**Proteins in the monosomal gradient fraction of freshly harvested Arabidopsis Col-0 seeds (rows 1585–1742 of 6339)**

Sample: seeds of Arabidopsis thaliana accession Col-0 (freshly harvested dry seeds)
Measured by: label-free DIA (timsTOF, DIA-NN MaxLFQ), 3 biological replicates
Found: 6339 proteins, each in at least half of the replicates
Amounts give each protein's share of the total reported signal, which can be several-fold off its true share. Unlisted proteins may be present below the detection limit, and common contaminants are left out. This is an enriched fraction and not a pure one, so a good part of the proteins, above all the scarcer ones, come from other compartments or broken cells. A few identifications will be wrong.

| rank | gene | protein id | protein | share (ppm) | seen in | usual location |
| --- | --- | --- | --- | --- | --- | --- |
| 1585 | At2g44640 | O80503 | Expressed protein | 46 | 3/3 |  |
| 1586 | At1g30230 | P48006 | Elongation factor 1-delta 1 | 46 | 3/3 |  |
| 1587 | MVD1 | O23722 | Diphosphomevalonate decarboxylase MVD1, peroxisomal | 46 | 3/3 | peroxisome |
| 1588 | At5g11680 | Q9LYG2 | Classical AGP protein | 46 | 3/3 |  |
| 1589 | PDIL1-3 | Q8VX13 | Protein disulfide isomerase-like 1-3 | 46 | 3/3 | endoplasmic reticulum |
| 1590 | GLO1/GLO2 | Q9LRR9 | Glycolate oxidase 1 | 46 | 3/3 | peroxisome |
| 1591 | UEV1A/UEV1C/UEV1D | Q93YP0 | Ubiquitin-conjugating enzyme E2 variant 1A | 46 | 2/3 |  |
| 1592 | PURA1 | Q9SKZ1 | Transcription factor Pur-alpha 1 | 46 | 3/3 | nucleus |
| 1593 | TRXM2 | Q9SEU8 | Thioredoxin M2, chloroplastic | 46 | 3/3 | plastid and chloroplast |
| 1594 | TUBG1/TUBG2 | P38557 | Tubulin gamma-1 chain | 45 | 3/3 | cytoplasm and cytoskeleton |
| 1595 | At3g57890 | F4J4K6 | TBCC domain-containing protein 1 | 45 | 3/3 |  |
| 1596 | ABCE2 | Q8LPJ4 | ABC transporter E family member 2 | 45 | 3/3 | membrane |
| 1597 | NSF | Q9M0Y8 | Vesicle-fusing ATPase | 45 | 3/3 | cytoplasm |
| 1598 | CML14/CML13 | Q8VZ50 | Probable calcium-binding protein CML14 | 45 | 3/3 |  |
| 1599 | NEF1 | A0A1P8BD81 | No exine formation 1 | 45 | 3/3 |  |
| 1600 | CYP714A1 | Q93Z79 | Cytochrome P450 714A1 | 45 | 3/3 | endoplasmic reticulum |
| 1601 | At4g12590 | Q9SU27 | ER membrane protein complex subunit 3 | 45 | 3/3 |  |
| 1602 | SPPA | Q9C9C0 | Serine protease SPPA, chloroplastic | 45 | 3/3 | plastid and chloroplast |
| 1603 | MAGO | O23676 | Protein mago nashi homolog | 45 | 3/3 | nucleus and nucleolus |
| 1604 | TBL2 | Q8VYR3 | Protein trichome birefringence-like 2 | 45 | 3/3 | membrane |
| 1605 | At3g14920 | Q9LKB2 | Peptide-N4-(N-acetyl-beta-glucosaminyl)asparagine amidase A protein | 45 | 3/3 |  |
| 1606 | At5g61510 | A1L4Y4 | Probable quinone oxidoreductase | 45 | 3/3 |  |
| 1607 | ASE2 | Q9STG9 | Amidophosphoribosyltransferase 2, chloroplastic | 45 | 3/3 | plastid and chloroplast |
| 1608 | At1g62000 | Q39168 | UPF0540 protein At1g62000 | 45 | 3/3 |  |
| 1609 | FAH | Q8RW90 | Fumarylacetoacetase | 45 | 3/3 |  |
| 1610 | EMB1027 | O23247 | Arginine--tRNA ligase, chloroplastic/mitochondrial | 45 | 3/3 | plastid and chloroplast |
| 1611 | At5g10920 | Q9LEU8 | Argininosuccinate lyase, chloroplastic | 45 | 3/3 | plastid and chloroplast |
| 1612 | rps18 | P56807 | Small ribosomal subunit protein bS18c | 45 | 3/3 | plastid and chloroplast |
| 1613 | PREP2/PREP1 | Q8VY06 | Presequence protease 2, chloroplastic/mitochondrial | 45 | 3/3 | plastid and chloroplast |
| 1614 | ATE1 | Q0WRA3 | ATPase E1 | 45 | 3/3 |  |
| 1615 | At1g30070 | F4I4Q9 | Calcyclin-binding protein | 45 | 3/3 |  |
| 1616 | PER36 | Q9SD46 | Peroxidase 36 | 45 | 3/3 | secreted |
| 1617 | HSP90-5 | Q9SIF2 | Heat shock protein 90-5, chloroplastic | 45 | 3/3 | plastid and chloroplast |
| 1618 | EXL3 | Q9FHM9 | Protein EXORDIUM-like 3 | 44 | 3/3 | secreted and extracellular space |
| 1619 | MLE8.5 | Q9FL61 | At5g24130 | 44 | 3/3 |  |
| 1620 | GLO3/GLO4 | Q24JJ8 | Peroxisomal (S)-2-hydroxyacid oxidase GLO3 | 44 | 3/3 | peroxisome |
| 1621 | UGT90A1 | Q9ZVX4 | UDP-glycosyltransferase 90A1 | 44 | 3/3 |  |
| 1622 | APP1 | F4JQH3 | Aminopeptidase P1 | 44 | 3/3 | cytoplasm and cell membrane |
| 1623 | PNM1 | Q9FME4 | Small ribosomal subunit protein mL104 (rPPR9) | 44 | 3/3 | mitochondrion and nucleus |
| 1624 | DHAR2 | Q9FRL8 | Glutathione S-transferase DHAR2 | 44 | 3/3 | cytoplasm and cytosol |
| 1625 | MPT3 | Q9FMU6 | Mitochondrial phosphate carrier protein 3, mitochondrial | 44 | 3/3 | mitochondrion |
| 1626 | AHA1 | P20649 | ATPase 1, plasma membrane-type | 44 | 3/3 | cell membrane |
| 1627 | ALPHAC-AD/ALPHA-ADR | Q8LPK4 | AP-2 complex subunit alpha-2 | 44 | 3/3 | membrane and coated pit |
| 1628 | CCX4 | Q9SYG9 | Cation/calcium exchanger 4 | 44 | 3/3 | membrane |
| 1629 | CYTB5-D | Q9ZWT2 | Cytochrome B5 isoform D | 44 | 3/3 | endoplasmic reticulum |
| 1630 | At1g31730 | Q8L7A9 | AP-4 complex subunit epsilon | 44 | 3/3 | Golgi and membrane |
| 1631 | OFUT29 | Q8LPF8 | O-fucosyltransferase 29 | 44 | 3/3 | membrane |
| 1632 | ACP4 | Q9SW21 | Acyl carrier protein 4, chloroplastic | 44 | 3/3 | plastid and chloroplast |
| 1633 | MPA24.10 | Q9FLH2 | 2-oxoglutarate dehydrogenase, mitochondrial | 44 | 3/3 |  |
| 1634 | NTMC2T6.1 | Q93XX4 | C2 domain-containing protein At1g53590 | 44 | 3/3 | membrane |
| 1635 | MPPbeta | Q42290 | Probable mitochondrial-processing peptidase subunit beta, mitochondrial | 44 | 3/3 | mitochondrion |
| 1636 | CCC1 | Q2UVJ5 | Cation-chloride cotransporter 1 | 44 | 3/3 | membrane |
| 1637 | NUP50A | Q9C829 | Nuclear pore complex protein NUP50A | 44 | 3/3 | nucleus and nucleoplasm |
| 1638 | At3g26770 | Q9LW34 | Alcohol dehydrogenase-like protein | 44 | 3/3 |  |
| 1639 | ABCI6 | Q9CAF5 | ABC transporter I family member 6, chloroplastic | 44 | 3/3 | plastid and chloroplast |
| 1640 | MRF1 | Q94BR1 | MA3 DOMAIN-CONTAINING TRANSLATION REGULATORY FACTOR 1 | 44 | 3/3 | nucleus and cytoplasm |
| 1641 | PPOX2 | Q8S9J1 | Protoporphyrinogen oxidase 2, chloroplastic/mitochondrial | 44 | 3/3 | plastid and chloroplast |
| 1642 | SGR6 | F4IP13 | Protein SHOOT GRAVITROPISM 6 | 44 | 3/3 | vacuole |
| 1643 | GLY3 | Q9C8L4 | Persulfide dioxygenase ETHE1 homolog, mitochondrial | 44 | 3/3 | mitochondrion |
| 1644 | At4g22670 | Q93YR3 | FAM10 family protein At4g22670 | 44 | 3/3 |  |
| 1645 | TOR | Q9FR53 | Serine/threonine-protein kinase TOR | 44 | 3/3 | cytoplasm and nucleus |
| 1646 | F21O3.3 | Q9SRT4 | glucan endo-1,3-beta-D-glucosidase | 43 | 3/3 |  |
| 1647 | At5g45310 | Q94JR2 | AT5g45310/K9E15_9 | 43 | 3/3 |  |
| 1648 | UPL2 | Q8H0T4 | E3 ubiquitin-protein ligase UPL2 | 43 | 3/3 |  |
| 1649 | LHCB5 | Q9XF89 | Chlorophyll a-b binding protein CP26, chloroplastic | 43 | 3/3 | plastid and chloroplast |
| 1650 | At3g59650 | F4J9E4 | Large ribosomal subunit protein mL43 | 43 | 3/3 |  |
| 1651 | NAP1;2 | Q9ZUP3 | Nucleosome assembly protein 1;2 | 43 | 3/3 | nucleus and cytoplasm |
| 1652 | At5g03795 | Q9FFN2 | Probable glycosyltransferase At5g03795 | 43 | 3/3 | Golgi |
| 1653 | At1g21670 | Q9XI11 | DPP6 amino-terminal domain protein | 43 | 3/3 |  |
| 1654 | PDIL5-4 | Q9T042 | Protein disulfide-isomerase 5-4 | 43 | 3/3 | membrane |
| 1655 | STY17 | Q8RWL6 | Serine/threonine-protein kinase STY17 | 43 | 3/3 | cytoplasm and cytosol |
| 1656 | At5g47030 | Q96252 | ATP synthase subunit delta', mitochondrial | 43 | 3/3 | mitochondrion |
| 1657 | TOC75-3 | Q9STE8 | Protein TOC75-3, chloroplastic | 43 | 3/3 | plastid and chloroplast |
| 1658 | MSR2 | Q0WPA5 | Protein MANNAN SYNTHESIS-RELATED 2 | 43 | 3/3 | Golgi |
| 1659 | At3g11780 | F4J7G5 | MD-2-related lipid recognition domain-containing protein / ML domain-containing protein | 43 | 3/3 |  |
| 1660 | At5g20160 | F4K455 | Ribosomal protein L7Ae/L30e/S12e/Gadd45 family protein | 43 | 3/3 |  |
| 1661 | At1g64710 | Q8VZ49 | Alcohol dehydrogenase-like 4 | 43 | 3/3 | cytoplasm |
| 1662 | At2g27890 | Q8RXC2 | At2g27890 | 43 | 3/3 |  |
| 1663 | SMT2 | Q39227 | 24-methylenesterol C-methyltransferase 2 | 43 | 3/3 |  |
| 1664 | CLPP2 | Q9FN42 | ATP-dependent Clp protease proteolytic subunit 2, mitochondrial | 43 | 3/3 | mitochondrion |
| 1665 | At2g45990 | O82790 | AT2G45990 protein | 43 | 3/3 |  |
| 1666 | COBL7 | Q8GZ17 | COBRA-like protein 7 | 43 | 3/3 | cell membrane |
| 1667 | At4g26910/At5g55070 | Q8H107 | Dihydrolipoyllysine-residue succinyltransferase component of 2-oxoglutarate dehydrogenase complex 2, mitochondrial | 43 | 3/3 | mitochondrion |
| 1668 | PFP-BETA1 | Q8W4M5 | Pyrophosphate--fructose 6-phosphate 1-phosphotransferase subunit beta 1 | 43 | 3/3 | cytoplasm |
| 1669 | At1g04430 | Q940J9 | Probable methyltransferase PMT8 | 43 | 3/3 | Golgi |
| 1670 | KDSA1 | Q9AV97 | 2-dehydro-3-deoxyphosphooctonate aldolase 1 | 43 | 3/3 | cytoplasm |
| 1671 | TMN4 | Q9FHT4 | Transmembrane 9 superfamily member 4 | 43 | 3/3 | endosome membrane and Golgi |
| 1672 | MMN10.21 | F4JXE8 | K-stimulated pyrophosphate-energized sodium pump protein | 43 | 3/3 |  |
| 1673 | MTK | Q9C6D2 | Methylthioribose kinase | 43 | 3/3 |  |
| 1674 | SCPL42 | Q9FH05 | Serine carboxypeptidase-like 42 | 42 | 3/3 | secreted |
| 1675 | LSM3B/LSM3A | Q9C6K5 | Sm-like protein LSM3B | 42 | 3/3 | cytoplasm and nucleus |
| 1676 | At1g15230 | Q9XI45 | At1g15230/F9L1_18 | 42 | 3/3 |  |
| 1677 | PEX11E | Q84JW1 | Peroxisomal membrane protein 11E | 42 | 3/3 | peroxisome |
| 1678 | TOL1 | Q9LFL3 | TOM1-like protein 1 | 42 | 3/3 | membrane |
| 1679 | XI-1 | Q39160 | Myosin-5 | 42 | 3/3 | cytoplasm |
| 1680 | At3g07570 | Q0WRW8 | Cytochrome b561 and DOMON domain-containing protein At3g07570 | 42 | 3/3 | membrane |
| 1681 | CSD2 | O78310 | Superoxide dismutase [Cu-Zn] 2, chloroplastic | 42 | 3/3 | plastid and chloroplast |
| 1682 | FYPP3/FYPP1 | Q9LHE7 | Phytochrome-associated serine/threonine-protein phosphatase 3 | 42 | 3/3 | cytoplasm |
| 1683 | SUC4 | Q9FE59 | Sucrose transport protein SUC4 | 42 | 3/3 | cell membrane |
| 1684 | At3g03305 | Q0WVZ1 | Putative metallophosphoesterase At3g03305 | 42 | 3/3 | membrane |
| 1685 | SGR1/SGR2 | O82741 | Magnesium dechelatase SGR1, chloroplastic | 42 | 3/3 | plastid and chloroplast |
| 1686 | CBR1 | Q9ZNT1 | NADH--cytochrome b5 reductase 1 | 42 | 3/3 | mitochondrion |
| 1687 | GINT1 | Q84WB7 | Glucosamine inositolphosphorylceramide transferase 1 | 42 | 3/3 | membrane |
| 1688 | At3g62530 | Q94K48 | ARM repeat superfamily protein | 42 | 3/3 |  |
| 1689 | At2g33255 | Q8RYE9 | Haloacid dehalogenase-like hydrolase domain-containing protein At2g33255 | 42 | 3/3 |  |
| 1690 | SCPL29 | Q949Q7 | Serine carboxypeptidase-like 29 | 42 | 3/3 | secreted |
| 1691 | TENA_E | Q9ASY9 | Bifunctional TENA-E protein | 42 | 3/3 |  |
| 1692 | At5g08530 | Q9FNN5 | NADH dehydrogenase [ubiquinone] flavoprotein 1, mitochondrial | 42 | 3/3 | mitochondrion |
| 1693 | NCL | Q8L636 | Sodium/calcium exchanger NCL | 42 | 3/3 | cell membrane and vacuole |
| 1694 | NOP5-2 | Q9MAB3 | Probable nucleolar protein 5-2 | 42 | 3/3 | nucleus and nucleolus |
| 1695 | PYRB | P49077 | Aspartate carbamoyltransferase, chloroplastic | 42 | 3/3 | plastid and chloroplast |
| 1696 | CPN10-2 | O80504 | 10 kDa chaperonin 2, chloroplastic | 41 | 3/3 | plastid and chloroplast |
| 1697 | At5g27490 | F4K4B8 | Protein YIP | 41 | 3/3 |  |
| 1698 | MTHFR1 | Q9SE60 | Methylenetetrahydrofolate reductase (NADH) 1 | 41 | 3/3 |  |
| 1699 | psaD1 | Q9S7H1 | Photosystem I reaction center subunit II-1, chloroplastic | 41 | 3/3 | plastid and chloroplast |
| 1700 | MPL12.1 | Q9FL37 | At5g46230 | 41 | 3/3 |  |
| 1701 | PFP-ALPHA2 | Q9C9K3 | Pyrophosphate--fructose 6-phosphate 1-phosphotransferase subunit alpha 2 | 41 | 3/3 | cytoplasm |
| 1702 | At2g20360 | Q9SK66 | NADH dehydrogenase [ubiquinone] 1 alpha subcomplex subunit 9, mitochondrial | 41 | 3/3 | mitochondrion |
| 1703 | UEV1C | Q9SJ44 | Ubiquitin-conjugating enzyme E2 variant 1C | 41 | 3/3 |  |
| 1704 | At2g24280 | Q93Z34 | Alpha/beta-Hydrolases superfamily protein | 41 | 3/3 |  |
| 1705 | At4g30880 | F4JR37 | Bifunctional inhibitor/lipid-transfer protein/seed storage 2S albumin superfamily protein | 41 | 3/3 |  |
| 1706 | At2g34040 | O22957 | Apoptosis inhibitory protein 5 (API5) | 41 | 3/3 |  |
| 1707 | GRXC4 | Q8LFQ6 | Glutaredoxin-C4 | 41 | 3/3 | cytoplasm |
| 1708 | TOC159 | O81283 | Translocase of chloroplast 159, chloroplastic | 41 | 3/3 | plastid and chloroplast |
| 1709 | AAC3 | O49447 | ADP,ATP carrier protein 3, mitochondrial | 41 | 3/3 | mitochondrion |
| 1710 | SRP9 | Q9SMU7 | Signal recognition particle 9 kDa protein | 41 | 3/3 | cytoplasm |
| 1711 | SNX1 | Q9FG38 | Sorting nexin 1 | 41 | 3/3 | cytoplasm and endosome membrane |
| 1712 | VHA-d1 | Q9LJI5 | V-type proton ATPase subunit d1 | 41 | 3/3 | vacuole |
| 1713 | CSY2 | Q9LXS6 | Citrate synthase 2, peroxisomal | 41 | 3/3 | peroxisome |
| 1714 | VPS45 | O49048 | Vacuolar protein sorting-associated protein 45 homolog | 41 | 3/3 | Golgi and early endosome |
| 1715 | DELTA-OAT | Q9FNK4 | Ornithine aminotransferase, mitochondrial | 41 | 3/3 | mitochondrion |
| 1716 | At2g38710 | Q9ZVJ2 | Uncharacterized protein At2g38710 | 41 | 3/3 |  |
| 1717 | LAP2 | Q944P7 | Leucine aminopeptidase 2, chloroplastic | 41 | 3/3 | plastid and chloroplast |
| 1718 | EMB2444 | Q9ZU66 | Splicing factor 3B subunit 4 | 41 | 3/3 |  |
| 1719 | At4g24830 | Q9SZX3 | Argininosuccinate synthase, chloroplastic | 41 | 3/3 | plastid and chloroplast |
| 1720 | SRP14 | O04421 | Signal recognition particle 14 kDa protein | 41 | 3/3 | cytoplasm |
| 1721 | RCA | P10896 | Ribulose bisphosphate carboxylase/oxygenase activase, chloroplastic | 41 | 3/3 | plastid and chloroplast |
| 1722 | HGO | Q9ZRA2 | Homogentisate 1,2-dioxygenase | 41 | 3/3 |  |
| 1723 | CYP76C1 | O64636 | Cytochrome P450 76C1 | 41 | 3/3 | membrane |
| 1724 | XDH1 | Q8GUQ8 | Xanthine dehydrogenase 1 | 41 | 3/3 |  |
| 1725 | TZF4 | Q9ZWA1 | Zinc finger CCCH domain-containing protein 2 | 41 | 3/3 | nucleus |
| 1726 | SMD1B | Q9SY09 | Small nuclear ribonucleoprotein SmD1b | 40 | 3/3 | nucleus and nucleolus |
| 1727 | CLPR4 | Q8LB10 | ATP-dependent Clp protease proteolytic subunit-related protein 4, chloroplastic | 40 | 3/3 | plastid and chloroplast |
| 1728 | CYTC-1/CYTC-2 | O23138 | Cytochrome c-1 | 40 | 3/3 | mitochondrion |
| 1729 | EMB2756 | F4HV06 | Transmembrane protein (DUF616) | 40 | 3/3 |  |
| 1730 | TWD40-2 | F4KIH8 | Transducin/WD40 repeat-like superfamily protein | 40 | 3/3 |  |
| 1731 | At2g25950 | O82808 | At2g25950 | 40 | 3/3 |  |
| 1732 | SDR3c | O80714 | Short-chain dehydrogenase reductase 3c | 40 | 3/3 |  |
| 1733 | NHL2 | Q9SRN1 | NDR1/HIN1-like protein 2 | 40 | 3/3 | cell membrane |
| 1734 | QSOX1 | Q8W4J3 | Sulfhydryl oxidase 1 | 40 | 3/3 | secreted and cell wall |
| 1735 | At1g11930 | Q944L8 | Pyridoxal phosphate homeostasis protein | 40 | 3/3 |  |
| 1736 | CARA | Q9LVW7 | Carbamoyl phosphate synthase small chain, chloroplastic | 40 | 3/3 | plastid and chloroplast |
| 1737 | GSTT1 | Q9ZRT5 | Glutathione S-transferase T1 | 40 | 3/3 | nucleus and peroxisome |
| 1738 | At3g04200 | Q9M8X6 | Germin-like protein subfamily 1 member 6 | 40 | 3/3 | secreted and extracellular space |
| 1739 | RH38 | Q93ZG7 | DEAD-box ATP-dependent RNA helicase 38 | 40 | 3/3 | cytoplasm and nucleus |
| 1740 | APT3 | Q9SUW2 | Adenine phosphoribosyltransferase 3 | 40 | 3/3 | cytoplasm |
| 1741 | RABH1C | Q9SMR4 | Ras-related protein RABH1c | 40 | 3/3 | Golgi and cytoplasm |
| 1742 | At5g13560 | Q8GY46 | At5g13560 | 40 | 3/3 |  |